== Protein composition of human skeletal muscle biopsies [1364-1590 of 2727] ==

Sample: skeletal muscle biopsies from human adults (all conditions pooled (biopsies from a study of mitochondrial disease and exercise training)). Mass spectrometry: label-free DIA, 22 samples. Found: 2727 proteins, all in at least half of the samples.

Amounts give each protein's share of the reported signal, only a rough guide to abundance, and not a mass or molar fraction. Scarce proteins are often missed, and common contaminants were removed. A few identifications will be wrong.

Rank	Symbol	Name	Abundance (ppm)
1364	IPO7	Importin-7	12
1365	WDR77	Methylosome protein WDR77	12
1366	RARS1	Arginine--tRNA ligase, cytoplasmic	12
1367	HMGCL	Hydroxymethylglutaryl-CoA lyase, mitochondrial	12
1368	LARP1	La-related protein 1	12
1369	PFDN5	Prefoldin subunit 5	12
1370	GALM	Galactose mutarotase	12
1371	RTCB	RNA-splicing ligase RtcB homolog	12
1372	IBA57	Iron-sulfur cluster assembly factor IBA57, mitochondrial	12
1373	NFU1	NFU1 iron-sulfur cluster scaffold homolog, mitochondrial	12
1374	ABHD10	Palmitoyl-protein thioesterase ABHD10, mitochondrial	12
1375	MYO1C	Unconventional myosin-Ic	12
1376	BOLA2	BolA-like protein 2	12
1377	PRMT1	Protein arginine N-methyltransferase 1	12
1378	MRPL18	Large ribosomal subunit protein uL18m	12
1379	DUSP29	Dual specificity phosphatase 29	12
1380	IGHV3-7	Immunoglobulin heavy variable 3-7	12
1381	HINT3	Adenosine 5'-monophosphoramidase HINT3	12
1382	SYNC	Syncoilin	12
1383	UBE2I	SUMO-conjugating enzyme UBC9	12
1384	MRPS22	Small ribosomal subunit protein mS22	12
1385	GNG12	Guanine nucleotide-binding protein G(I)/G(S)/G(O) subunit gamma-12	12
1386	HNRNPA0	Heterogeneous nuclear ribonucleoprotein A0	12
1387	DNM2	Dynamin-2	12
1388	ILF2	Interleukin enhancer-binding factor 2	12
1389	ROMO1	Reactive oxygen species modulator 1	12
1390	CNBP	CCHC-type zinc finger nucleic acid binding protein	11
1391	HNRNPF	Heterogeneous nuclear ribonucleoprotein F	11
1392	RNPEP	Aminopeptidase B	11
1393	SRSF2	Serine/arginine-rich splicing factor 2	11
1394	TOLLIP	Toll-interacting protein	11
1395	DYNLRB1	Dynein light chain roadblock-type 1	11
1396	EIF3C	Eukaryotic translation initiation factor 3 subunit C	11
1397	ADPRS	ADP-ribosylhydrolase ARH3	11
1398	HNRNPDL	Heterogeneous nuclear ribonucleoprotein D-like	11
1399	SLC16A3	Monocarboxylate transporter 4	11
1400	ETFRF1	Electron transfer flavoprotein regulatory factor 1	11
1401	EIF3F	Eukaryotic translation initiation factor 3 subunit F	11
1402	MYH11	Myosin-11	11
1403	GSS	Glutathione synthetase	11
1404	COPS6	COP9 signalosome complex subunit 6	11
1405	EPDR1	Mammalian ependymin-related protein 1	11
1406	DNAJB5	DnaJ homolog subfamily B member 5	11
1407	S100A9	Protein S100-A9	11
1408	SNTB1	Beta-1-syntrophin	11
1409	COMT	Catechol O-methyltransferase	11
1410	SRA1	Steroid receptor RNA activator 1	11
1411	MANF	Mesencephalic astrocyte-derived neurotrophic factor	11
1412	DSTN	Destrin	11
1413	CPNE3	Copine-3	11
1414	DPYSL2	Dihydropyrimidinase-related protein 2	11
1415	AIMP1	Aminoacyl tRNA synthase complex-interacting multifunctional protein 1	11
1416	ATL2	Atlastin-2	11
1417	HRG	Histidine-rich glycoprotein	11
1418	BCKDK	Branched-chain alpha-ketoacid dehydrogenase kinase	11
1419	FAF1	FAS-associated factor 1	11
1420	MAP1LC3B2/MAP1LC3B	Microtubule-associated protein 1 light chain 3 beta 2	11
1421	EHD1	EH domain-containing protein 1	11
1422	RPL36AL	Ribosomal protein eL42-like	11
1423	SLC44A2	Choline transporter-like protein 2	11
1424	HPRT1	Hypoxanthine-guanine phosphoribosyltransferase	11
1425	COPS7B	COP9 signalosome complex subunit 7b	11
1426	CBR4	3-oxoacyl-[acyl-carrier-protein] reductase	11
1427	PIN1	Peptidyl-prolyl cis-trans isomerase NIMA-interacting 1	11
1428	PTMA	Prothymosin alpha	11
1429	HNRNPR	Heterogeneous nuclear ribonucleoprotein R	11
1430	COPS8	COP9 signalosome complex subunit 8	11
1431	SNX3	Sorting nexin-3	11
1432	SORBS1	Sorbin and SH3 domain-containing protein 1	10
1433	PEPD	Xaa-Pro dipeptidase	10
1434	CLPX	ATP-dependent clpX-like chaperone, mitochondrial	10
1435	DNAJC19	Mitochondrial import inner membrane translocase subunit TIM14	10
1436	MLYCD	Malonyl-CoA decarboxylase, mitochondrial	10
1437	FLOT2	Flotillin-2	10
1438	HSD17B8	(3R)-3-hydroxyacyl-CoA dehydrogenase	10
1439	CHCHD4	Mitochondrial intermembrane space import and assembly protein 40	10
1440	SSB	Lupus La protein	10
1441	HP1BP3	Heterochromatin protein 1-binding protein 3	10
1442	STOML2	Stomatin-like protein 2, mitochondrial	10
1443	CMC1	COX assembly mitochondrial protein homolog	10
1444	PCYT2	Ethanolamine-phosphate cytidylyltransferase	10
1445	F12	Coagulation factor XII	10
1446	APOC2	Apolipoprotein C-II	10
1447	PCCB	Propionyl-CoA carboxylase beta chain, mitochondrial	10
1448	PSMC2	26S proteasome regulatory subunit 7	10
1449	MXRA7	Matrix-remodeling-associated protein 7	10
1450	ECPAS	Proteasome adapter and scaffold protein ECM29	10
1451	ITGA7	Integrin alpha-7	10
1452	DUSP28	Dual specificity phosphatase 28	10
1453	ANK1	Ankyrin-1	10
1454	G3BP1	Ras GTPase-activating protein-binding protein 1	9.9
1455	NDUFAF4	NADH dehydrogenase [ubiquinone] 1 alpha subcomplex assembly factor 4	9.9
1456	TFG	Protein TFG	9.8
1457	KCNJ11	ATP-sensitive inward rectifier potassium channel 11	9.8
1458	THBS4	Thrombospondin-4	9.8
1459	SIRT3	Isoform of Q9NTG7, Sirtuin 3	9.8
1460	ENDOG	Endonuclease G, mitochondrial	9.8
1461	ISOC2	Isochorismatase domain-containing protein 2	9.8
1462	GNAS	Guanine nucleotide-binding protein G(s) subunit alpha isoforms XLas	9.8
1463	BCAP29	B-cell receptor-associated protein 29	9.7
1464	ATOX1	Copper transport protein ATOX1	9.7
1465	RPL32	Large ribosomal subunit protein eL32	9.7
1466	DDX17	Probable ATP-dependent RNA helicase DDX17	9.7
1467	PDP1	[Pyruvate dehydrogenase [acetyl-transferring]]-phosphatase 1, mitochondrial	9.7
1468	SMS	Spermine synthase	9.7
1469	COL5A2	Collagen alpha-2(V) chain	9.7
1470	DCTN3	Dynactin subunit 3	9.7
1471	FUS	RNA-binding protein FUS	9.6
1472	ERMP1	Endoplasmic reticulum metallopeptidase 1	9.6
1473	MMUT	Methylmalonyl-CoA mutase, mitochondrial	9.6
1474	RPL36	Large ribosomal subunit protein eL36	9.5
1475	SGTA	Small glutamine-rich tetratricopeptide repeat-containing protein alpha	9.5
1476	CD38	ADP-ribosyl cyclase/cyclic ADP-ribose hydrolase 1	9.5
1477	QKI	KH domain-containing RNA-binding protein QKI	9.5
1478	SFXN4	Sideroflexin-4	9.4
1479	MAIP1	m-AAA protease-interacting protein 1, mitochondrial	9.4
1480	SF3B1	Splicing factor 3B subunit 1	9.4
1481	MAP2K2	Dual specificity mitogen-activated protein kinase kinase 2	9.4
1482	VWF	von Willebrand factor	9.4
1483	UBAP2L	Ubiquitin-associated protein 2-like	9.4
1484	STAU1	Double-stranded RNA-binding protein Staufen homolog 1	9.4
1485	URM1	Ubiquitin-related modifier 1	9.3
1486	HMGN4	High mobility group nucleosome-binding domain-containing protein 4	9.3
1487	PRKRA	Interferon-inducible double-stranded RNA-dependent protein kinase activator A	9.3
1488	TSFM	Elongation factor Ts, mitochondrial	9.3
1489	COX7A2L	Cytochrome c oxidase subunit 7A2-like, mitochondrial	9.3
1490	TNXB	Isoform of P22105, Tenascin XB	9.3
1491	PCCA	Propionyl-CoA carboxylase alpha chain, mitochondrial	9.3
1492	SHMT2	Serine hydroxymethyltransferase, mitochondrial	9.3
1493	CTSB	Cathepsin B	9.3
1494	IGKV1-33	Isoform of P01594, Immunoglobulin kappa variable 1-33	9.3
1495	GRSF1	G-rich sequence factor 1	9.3
1496	LMAN1	Protein ERGIC-53	9.3
1497	PGM2L1	Glucose 1,6-bisphosphate synthase	9.3
1498	SRI	Sorcin	9.2
1499	UBXN1	UBX domain-containing protein 1	9.2
1500	RAB18	Ras-related protein Rab-18	9.2
1501	MVP	Major vault protein	9.2
1502	TPD52L1	Tumor protein D53	9.2
1503	LZIC	Protein LZIC	9.2
1504	SDR39U1	Epimerase family protein SDR39U1	9.2
1505	BCAP31	B-cell receptor-associated protein 31	9.2
1506	XPNPEP1	Xaa-Pro aminopeptidase 1	9.2
1507	PMPCB	Mitochondrial-processing peptidase subunit beta	9.1
1508	FLOT1	Flotillin-1	9.1
1509	TMED10	Transmembrane emp24 domain-containing protein 10	9.1
1510	MCCC1	Methylcrotonoyl-CoA carboxylase subunit alpha, mitochondrial	9.1
1511	GLUL	Glutamine synthetase	9.1
1512	TMLHE	Trimethyllysine dioxygenase, mitochondrial	9.1
1513	MRPL49	Large ribosomal subunit protein mL49	9.1
1514	HMBS	Porphobilinogen deaminase	9
1515	GNPDA1	Glucosamine-6-phosphate deaminase 1	9
1516	RPL30	Large ribosomal subunit protein eL30	9
1517	LNPK	Endoplasmic reticulum junction formation protein lunapark	9
1518	LRRFIP1	Leucine-rich repeat flightless-interacting protein 1	9
1519	ERH	Enhancer of rudimentary homolog	9
1520	TMEM43	Transmembrane protein 43	9
1521	TMEM38B	Trimeric intracellular cation channel type B	8.9
1522	MAPKAPK2	MAP kinase-activated protein kinase 2	8.9
1523	PCNP	PEST proteolytic signal-containing nuclear protein	8.9
1524	SARS2	Serine--tRNA ligase, mitochondrial	8.9
1525	EMD	Emerin	8.8
1526	H6PD	GDH/6PGL endoplasmic bifunctional protein	8.8
1527	AARS1	Alanine--tRNA ligase, cytoplasmic	8.8
1528	CLTB	Clathrin light chain B	8.8
1529	UQCC4	Ubiquinol-cytochrome c reductase complex assembly factor 4	8.8
1530	BNIP3	BCL2/adenovirus E1B 19 kDa protein-interacting protein 3	8.8
1531	PFDN1	Prefoldin subunit 1	8.8
1532	MT-ND1	NADH-ubiquinone oxidoreductase chain 1	8.7
1533	AMBP	Protein AMBP	8.7
1534	GNAI2	Guanine nucleotide-binding protein G(i) subunit alpha-2	8.7
1535	TARDBP	TAR DNA-binding protein 43	8.7
1536	MAPRE1	Microtubule-associated protein RP/EB family member 1	8.7
1537	BCAM	Basal cell adhesion molecule	8.6
1538	VPS35	Vacuolar protein sorting-associated protein 35	8.5
1539	CST3	Cystatin-C	8.5
1540	SRSF7	Serine/arginine-rich splicing factor 7	8.5
1541	CARD19	Caspase recruitment domain-containing protein 19	8.4
1542	ZYX	Zyxin	8.4
1543	RPS23	Small ribosomal subunit protein uS12	8.4
1544	GPC1	Glypican-1	8.4
1545	NAP1L1	Nucleosome assembly protein 1-like 1	8.3
1546	HSDL1	Inactive hydroxysteroid dehydrogenase-like protein 1	8.3
1547	MTX1	Metaxin-1	8.3
1548	LIMS1	LIM and senescent cell antigen-like-containing domain protein 1	8.2
1549	NAPRT	Nicotinate phosphoribosyltransferase	8.2
1550	UBE2K	Ubiquitin-conjugating enzyme E2 K	8.2
1551	FN1	Fibronectin	8.2
1552	SRSF4	Serine/arginine-rich splicing factor 4	8.2
1553	NMT1	Glycylpeptide N-tetradecanoyltransferase 1	8.1
1554	COPB2	Coatomer subunit beta'	8.1
1555	MRPL46	Large ribosomal subunit protein mL46	8.1
1556	PLG	Plasminogen	8.1
1557	GART	Trifunctional purine biosynthetic protein adenosine-3	8.1
1558	GSTM4	Glutathione S-transferase Mu 4	8
1559	CRIP2	Cysteine-rich protein 2	8
1560	PITPNA	Phosphatidylinositol transfer protein alpha isoform	8
1561	OPLAH	5-oxoprolinase	8
1562	METAP2	Methionine aminopeptidase 2	8
1563	HNRNPUL2	Heterogeneous nuclear ribonucleoprotein U-like protein 2	8
1564	FSD2	Fibronectin type III and SPRY domain-containing protein 2	8
1565	RBKS	Ribokinase	7.9
1566	ACHE	Acetylcholinesterase	7.9
1567	PEA15	Astrocytic phosphoprotein PEA-15	7.9
1568	HSD17B4	Peroxisomal multifunctional enzyme type 2	7.9
1569	EIF3E	Eukaryotic translation initiation factor 3 subunit E	7.9
1570	HECTD1	E3 ubiquitin-protein ligase HECTD1	7.9
1571	ITIH2	Inter-alpha-trypsin inhibitor heavy chain H2	7.9
1572	VTA1	Vacuolar protein sorting-associated protein VTA1 homolog	7.9
1573	APOE	Apolipoprotein E	7.9
1574	AUH	Methylglutaconyl-CoA hydratase, mitochondrial	7.9
1575	FKBP4	Peptidyl-prolyl cis-trans isomerase FKBP4	7.8
1576	EMC2	ER membrane protein complex subunit 2	7.8
1577	RAB12	Ras-related protein Rab-12	7.8
1578	HDDC2	5'-deoxynucleotidase HDDC2	7.8
1579	DNAJB1	DnaJ homolog subfamily B member 1	7.8
1580	TIAL1	Nucleolysin TIAR	7.8
1581	AP2A1	AP-2 complex subunit alpha-1	7.7
1582	CERT1	Ceramide transfer protein	7.7
1583	GSPT1	Eukaryotic peptide chain release factor GTP-binding subunit ERF3A	7.7
1584	MRPS27	Small ribosomal subunit protein mS27	7.7
1585	LARS1	Leucine--tRNA ligase, cytoplasmic	7.7
1586	ATPAF1	ATP synthase mitochondrial F1 complex assembly factor 1	7.7
1587	NES	Nestin	7.7
1588	CUL2	Cullin-2	7.7
1589	APOD	Apolipoprotein D	7.6
1590	SNRPD3	Small nuclear ribonucleoprotein Sm D3	7.6